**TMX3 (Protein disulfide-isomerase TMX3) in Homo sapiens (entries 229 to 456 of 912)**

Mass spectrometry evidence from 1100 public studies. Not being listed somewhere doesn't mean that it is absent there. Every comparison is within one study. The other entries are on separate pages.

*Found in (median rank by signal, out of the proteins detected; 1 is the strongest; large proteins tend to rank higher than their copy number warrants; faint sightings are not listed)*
- carotid atherosclerotic plaque; rank 1300 of 4400 (1 study)
- Ewing sarcoma xenograft tumors (Homo sapiens with Mus musculus); rank 1400 of 5600 (1 study)
- pheochromocytoma cells; rank 1200 of 3600 (1 study)
- interventricular septum; rank 1400 of 5400 (1 study)
- cardiac microtissue; rank 1100 of 3300 (1 study)
- lung; rank 1500 of 5800 (5 studies, 1300 to 2600)
- OKF6/TERT1 cells; rank 1300 of 4100 (1 study)
- gastric cancer cell lines; rank 1700 of 7500 (1 study)
- peripheral blood mononuclear cells; rank 1500 of 5900 (5 studies, 1100 to 1600)
- 1321N1 cells; rank 2000 of 11000 (1 study)
- MOLM-13 cells; rank 1500 of 5800 (3 studies, 1400 to 2700)
- HMEC-1 cells; rank 1100 of 3300 (1 study)
- prefrontal cortex; rank 1800 of 8500 (1 study)
- skeletal muscle myotubes; rank 1200 of 3400 (2 studies, 910 to 1400)
- Huh7 cells (Homo sapiens with SARS coronavirus); rank 1600 of 6500 (1 study)
- SK-MEL-239 cells; rank 1400 of 4700 (1 study)
- skull bone marrow; rank 1300 of 4300 (1 study)
- metastatic pancreatic ductal adenocarcinoma tumor; rank 1700 of 7000 (1 study)
- SK-MEL-28 cells; rank 1700 of 7000 (2 studies, 400 to 3000)
- MAST109 cells; rank 1900 of 8700 (1 study)
- ARPE-19 cells; rank 1600 of 6600 (2 studies, 1200 to 2100)
- lentoid bodies; rank 1900 of 8700 (1 study)
- foreskin fibroblasts; rank 1100 of 3000 (3 studies, 1100 to 1900)
- Mono-Mac-6 cells; rank 1600 of 6000 (1 study)
- THP-1 macrophages; rank 1400 of 4800 (9 studies, middle half 740 to 1400)
- TT cells; rank 1800 of 8100 (1 study)
- lung microvascular endothelial cells; rank 1400 of 4600 (1 study)
- SKOV3-IP1 cells; rank 1600 of 6300 (1 study)
- myoblasts (Homo sapiens with Zika virus); rank 1200 of 3300 (1 study)
- SKM-1 cells; rank 1600 of 6000 (1 study)
- H441 cells; rank 1800 of 7600 (3 studies, 1600 to 1900)
- blood platelets; rank 1000 of 2600 (4 studies, 780 to 1700)
- epidermal keratinocytes; rank 1200 of 3400 (2 studies, 720 to 1700)
- QH cells; rank 1200 of 3500 (1 study)
- pancreatic islets; rank 1600 of 5800 (2 studies, 1300 to 1900)
- A549-hACE2 cells (Homo sapiens with Severe acute respiratory syndrome coronavirus 2); rank 1700 of 6700 (1 study)
- ML-2 cells; rank 1600 of 5800 (1 study)
- THP-1 cells (Homo sapiens with Semliki Forest virus); rank 1500 of 4900 (1 study)
- MIA PaCa-2 cells; rank 1600 of 6100 (9 studies, middle half 1400 to 1900)
- 451Lu cells; rank 1300 of 4000 (1 study)
- HGEK-16 gingival keratinocytes (Homo sapiens with Aggregatibacter aphrophilus); rank 1200 of 3300 (1 study)
- iPSC-derived myoblasts; rank 1600 of 5700 (1 study)
- OCI-AML3 cells; rank 1400 of 4300 (3 studies, 1100 to 1700)
- A549-hACE2 cells; rank 1700 of 6700 (1 study)
- BT-474 cells; rank 1900 of 7700 (2 studies, 1300 to 2400)
- NCI-H1975 cells; rank 1600 of 5500 (2 studies, 1100 to 2100)
- 22Rv1 cells; rank 1500 of 5200 (7 studies, 1100 to 2100)
- MM6 cells; rank 1600 of 5900 (1 study)
- H4 cells; rank 1500 of 5100 (1 study)
- SK-HEP-1 cells; rank 1300 of 3600 (1 study)
- myoblasts; rank 1100 of 2700 (2 studies, 890 to 1300)
- mobilized peripheral blood CD34+ cells; rank 1900 of 8300 (1 study)
- AMO-1 cells; rank 1600 of 5300 (1 study)
- microglia; rank 1800 of 7200 (1 study)
- HGEK-16 gingival keratinocytes (Homo sapiens with Aggregatibacter actinomycetemcomitans); rank 1200 of 3300 (1 study)
- A431 cells; rank 1700 of 6200 (4 studies, 860 to 2800)
- HGEK-16 gingival keratinocytes; rank 1200 of 3100 (1 study)
- ES-2 cells; rank 1500 of 4800 (1 study)
- U251 cells; rank 1600 of 5400 (3 studies, 1500 to 1700)
- VCaP cells; rank 1700 of 6300 (2 studies, 1100 to 2300)
- articular chondrocytes; rank 1800 of 7200 (1 study)
- SGBS preadipocytes; rank 1100 of 2600 (1 study)
- WPMY-1 cells; rank 1200 of 3100 (1 study)
- CuFi-5 cells; rank 1300 of 3700 (1 study)
- skin tumor; rank 1800 of 6500 (1 study)
- OV231 cells; rank 1800 of 7200 (1 study)
- intermediate monocytes; rank 1400 of 4100 (1 study)
- endothelial colony forming cells; rank 2000 of 8300 (1 study)
- SH-SY5Y cells; rank 1900 of 7300 (14 studies, middle half 1400 to 2500)
- MM.1S cells; rank 1600 of 5600 (8 studies, middle half 1500 to 1900)
- meibomian gland carcinoma cells; rank 1300 of 3800 (1 study)
- COR-L24 cells; rank 2000 of 8500 (1 study)
- CD8+ T cells; rank 1100 of 2600 (3 studies, 920 to 1800)
- left ventricle; rank 1600 of 5000 (5 studies, 1300 to 2500)
- iPSC-derived retinal pigment epithelium; rank 1900 of 7600 (1 study)
- stem cell-derived cardiomyocyte aggregates; rank 1400 of 4000 (1 study)
- HK-2 cells (Homo sapiens with Severe acute respiratory syndrome coronavirus 2); rank 1500 of 4300 (1 study)
- SK-N-SH cells (Homo sapiens with Severe acute respiratory syndrome coronavirus 2); rank 1500 of 4600 (1 study)
- LP-1 cells; rank 2000 of 8100 (1 study)
- mitral valve; rank 1200 of 3000 (1 study)
- U937 cells; rank 1600 of 5400 (6 studies, 1300 to 2400)
- SET-2 cells; rank 1700 of 5900 (1 study)
- skull; rank 1500 of 4200 (2 studies, 1200 to 1700)
- iPSC-derived macrophages; rank 1500 of 4500 (4 studies, 1200 to 3100)
- H226 cells; rank 1300 of 3100 (1 study)
- OCI-AML5 cells; rank 1700 of 5900 (1 study)
- sensorimotor cortex; rank 1300 of 3200 (1 study)
- cardiac organoids; rank 1700 of 5200 (2 studies, 1400 to 1900)
- skeletal muscle; rank 1400 of 3700 (6 studies, 740 to 1800)
- HUVEC-CS cells; rank 1800 of 5900 (1 study)
- UPMM2 cells; rank 1300 of 3000 (1 study)
- renal proximal tubular epithelial cells; rank 2000 of 7500 (1 study)
- HGEK-16 gingival keratinocytes (Homo sapiens with Aggregatibacter aphrophilus with Aggregatibacter actinomycetemcomitans); rank 1300 of 3300 (1 study)
- A-498 cells; rank 2000 of 7400 (1 study)
- left atrial appendage; rank 1100 of 2200 (1 study)
- SD-1 cells; rank 1700 of 5700 (1 study)
- HPAF-II cells; rank 1600 of 4900 (1 study)
- A549 cells (Homo sapiens with Influenza A virus); rank 2000 of 7100 (4 studies, 1400 to 2500)
- HaCaT cells (Homo sapiens with Human alphaherpesvirus 1); rank 1800 of 5800 (1 study)
- renal proximal tubular epithelial cells (Homo sapiens with BK polyomavirus); rank 2000 of 7500 (1 study)
- mesenchymal stem cells; rank 1600 of 4800 (4 studies, 870 to 3000)
- HEL92.1.7 cells; rank 1800 of 5800 (1 study)
- brainstem; rank 1500 of 4000 (1 study)
- KG-1 cells; rank 1800 of 6000 (1 study)
- bronchial epithelial cells; rank 1600 of 4600 (2 studies, 1200 to 2000)
- NB1 cells; rank 2100 of 8300 (2 studies, 1800 to 2500)
- hESC-derived organoids; rank 2000 of 7200 (1 study)
- cancer cell lines; rank 2000 of 6900 (2 studies, 1200 to 2700)
- granulosa cells; rank 1500 of 4000 (4 studies, 1200 to 2000)
- A375 cells; rank 1800 of 5900 (14 studies, middle half 1400 to 2400)
- RPE1 cells; rank 1500 of 3800 (4 studies, 780 to 1700)
- PL-21 cells; rank 1800 of 5700 (1 study)
- T-ALL cells; rank 2100 of 7500 (1 study)
- U2OS cells; rank 1800 of 5400 (17 studies, middle half 1200 to 2200)
- A2780 cells; rank 2100 of 7300 (3 studies, 1400 to 2700)
- BT-20 cells; rank 2200 of 8100 (1 study)
- SIG-M5 cells; rank 1800 of 5800 (1 study)
- BJ-5ta cells; rank 1900 of 6400 (1 study)
- WaGa cells (Homo sapiens with Merkel cell polyomavirus); rank 1600 of 4200 (1 study)
- A549 cells; rank 1900 of 6400 (25 studies, middle half 1600 to 2400)
- skin-derived mast cells; rank 1500 of 4100 (1 study)
- bronchial epithelial cells (Homo sapiens with Severe acute respiratory syndrome coronavirus 2); rank 1800 of 5400 (1 study)
- cortical organoids; rank 1700 of 4900 (4 studies, 990 to 3300)
- N/TERT keratinocytes; rank 1700 of 4700 (1 study)
- peripheral blood leukemia cells; rank 1800 of 5600 (3 studies, 1800 to 1900)
- PSN1 cells; rank 2300 of 8900 (1 study)
- MFM223 and MDA-MB-231 cells; rank 2000 of 6900 (1 study)
- activated CD4+ T cells; rank 1400 of 3400 (1 study)
- CD4+CCR6+ T cells; rank 1700 of 5000 (1 study)
- HEK293A cells; rank 1600 of 4400 (1 study)
- HT-29 cells; rank 2200 of 8300 (4 studies, 1500 to 3900)
- UPMM3 cells; rank 1400 of 3200 (1 study)
- peripheral blood AML blasts; rank 1800 of 5500 (1 study)
- middle temporal gyrus; rank 1400 of 3200 (1 study)
- monocytes (Homo sapiens with Zika virus); rank 1300 of 2800 (1 study)
- Capan-2 cells; rank 1700 of 4900 (1 study)
- Ramos cells; rank 1800 of 5500 (4 studies, 1000 to 3100)
- glioblastoma tumor; rank 1400 of 3100 (1 study)
- Panc-1 cells; rank 2000 of 6600 (5 studies, 1700 to 2200)
- induced regulatory T cells; rank 1500 of 3500 (1 study)
- adipose-derived stem cells; rank 1400 of 3100 (1 study)
- RS4;11 cells; rank 1900 of 5800 (1 study)
- UT-7 cells; rank 1900 of 5900 (1 study)
- thyroid gland; rank 1600 of 4100 (2 studies, 1400 to 1800)
- KBM-7 cells; rank 2100 of 7500 (1 study)
- iPSC-derived cardioids; rank 1700 of 4600 (1 study)
- neural progenitor cells; rank 2000 of 6500 (4 studies, 650 to 2700)
- platelets; rank 1500 of 3500 (5 studies, 1200 to 1900)
- BE(2)-C cells; rank 2200 of 7400 (1 study)
- naive B cells; rank 1400 of 3300 (2 studies, 1100 to 1800)
- EOL-1 cells; rank 1900 of 5900 (1 study)
- PeTa cells; rank 1500 of 3700 (1 study)
- SU.86.86 cells; rank 2200 of 7900 (1 study)
- HepG2 cells; rank 2000 of 6200 (19 studies, middle half 1700 to 2700)
- HEK293 cells; rank 2000 of 6500 (40 studies, middle half 1700 to 2400)
- Jurkat cells; rank 2100 of 7000 (10 studies, middle half 1900 to 2900)
- muscle-tendon tissue; rank 1400 of 3000 (1 study)
- OPM-2 cells; rank 2300 of 8100 (1 study)
- THP-1 cells (Homo sapiens with Mycobacterium marinum); rank 1400 of 3100 (1 study)
- colorectal tumor; rank 2300 of 8000 (2 studies, 2000 to 2600)
- LNCaP cells; rank 2000 of 6000 (7 studies, 1500 to 5200)
- double-positive cells; rank 1900 of 5800 (1 study)
- Huh7 cells (Homo sapiens with MERS coronavirus); rank 2100 of 6900 (1 study)
- olfactory neuroepithelial cells; rank 1400 of 2900 (1 study)
- medulloblastoma tumor; rank 2300 of 8300 (1 study)
- parietal cortex; rank 1600 of 3700 (1 study)
- right atrial appendage; rank 1600 of 3900 (1 study)
- memory T cells; rank 1900 of 5500 (1 study)
- breast; rank 2100 of 6600 (2 studies, 1700 to 2500)
- SK-N-SH cells (Homo sapiens with West Nile virus); rank 1500 of 3200 (1 study)
- bronchial epithelial cells (Homo sapiens with Severe acute respiratory syndrome-related coronavirus); rank 1900 of 5400 (1 study)
- mural thrombus; rank 1100 of 1700 (1 study)
- RPTEC/TERT1 cells; rank 1500 of 3300 (2 studies, 1400 to 1600)
- SK-N-SH cells (Homo sapiens with Japanese encephalitis virus); rank 1500 of 3200 (1 study)
- MKN45 cells; rank 1300 of 2400 (1 study)
- HK-2 cells; rank 1800 of 4600 (2 studies, 1500 to 2100)
- monocyte-derived mature dendritic cells; rank 1700 of 3900 (1 study)
- H1688 cells; rank 1200 of 2200 (1 study)
- colon organoids; rank 2300 of 7500 (1 study)
- Huh7 cells; rank 2300 of 7300 (10 studies, middle half 1700 to 2700)
- testis; rank 2000 of 5700 (1 study)
- MNT-1 cells; rank 2000 of 5800 (2 studies, 2000 to 2100)
- liver metastasis; rank 2200 of 7000 (1 study)
- monocyte-derived mature dendritic cells (Homo sapiens with Human alphaherpesvirus 2); rank 1700 of 3900 (1 study)
- Ishikawa cells; rank 2000 of 5400 (2 studies, 1400 to 2500)
- skin mast cells; rank 1500 of 2900 (1 study)
- MCF7 and T47D cells; rank 2300 of 7400 (1 study)
- lung tumor; rank 2000 of 5700 (4 studies, 990 to 3200)
- Panc 10.05 cells; rank 2000 of 5500 (1 study)
- anterior lens capsule; rank 2000 of 5500 (1 study)
- blood neutrophils; rank 1700 of 3900 (8 studies, middle half 1200 to 1800)
- B cells; rank 1800 of 4400 (2 studies, 1100 to 2500)
- thrombus; rank 1300 of 2300 (1 study)
- T47D cells; rank 2100 of 5900 (3 studies, 1200 to 2500)
- premotor cortex; rank 1600 of 3700 (1 study)
- monocyte-derived mature dendritic cells (Homo sapiens with Human alphaherpesvirus 1); rank 1700 of 3900 (1 study)
- breast tumor; rank 1900 of 4700 (4 studies, 970 to 2900)
- SK-N-SH cells; rank 1600 of 3300 (1 study)
- bronchoalveolar lavage fluid; rank 1800 of 4600 (1 study)
- kidney; rank 1900 of 4600 (2 studies, 1500 to 2300)
- MDA-MB-231 cells; rank 1900 of 4800 (30 studies, middle half 1600 to 2500)
- monocytes; rank 1500 of 2900 (4 studies, 1200 to 2100)
- enteroids; rank 2200 of 6300 (1 study)
- mature monocyte-derived dendritic cells (Homo sapiens with human herpesvirus 2); rank 1700 of 3800 (1 study)
- iPSC-derived cortical neurons; rank 2000 of 5500 (2 studies, 1600 to 2400)
- soleus muscle; rank 1600 of 3600 (1 study)
- macrophages; rank 1700 of 3600 (2 studies, 1100 to 2200)
- adipose tissue mast cells; rank 1500 of 3000 (1 study)
- NCI-H1568 cells; rank 2300 of 7200 (1 study)
- lymphoblastoid cells; rank 1700 of 3600 (2 studies, 1500 to 1800)
- neutrophils; rank 1500 of 3100 (4 studies, 960 to 2300)
- heart; rank 1800 of 4300 (2 studies)
- thymus; rank 1500 of 3100 (1 study)
- iPSC-derived midbrain progenitor cells; rank 2300 of 6700 (1 study)
- mature monocyte-derived dendritic cells; rank 1700 of 3800 (1 study)
- stem cell-derived cerebral organoids; rank 2100 of 5600 (1 study)
- iPSC-derived neurons; rank 2300 of 6800 (6 studies, 1600 to 3100)
- bone marrow mesenchymal progenitor cells; rank 1600 of 3500 (1 study)
- DLD-1 cells; rank 2300 of 6600 (5 studies, 1500 to 2900)
- spleen; rank 1600 of 3200 (1 study)
- HEK293 Flp-In cells; rank 2600 of 8400 (1 study)
- white matter; rank 2000 of 5200 (2 studies, 2000 to 2100)
- RC-K8 cells; rank 2500 of 7800 (1 study)
- medulloblastoma; rank 2500 of 7700 (2 studies, 2300 to 2600)
- ovarian tumor; rank 2400 of 7300 (3 studies, 2200 to 3500)
- olfactory mucosa; rank 1600 of 3300 (1 study)
- mature monocyte-derived dendritic cells (Homo sapiens with human herpesvirus 1); rank 1700 of 3800 (1 study)
- stem cell-derived islets; rank 2000 of 4700 (1 study)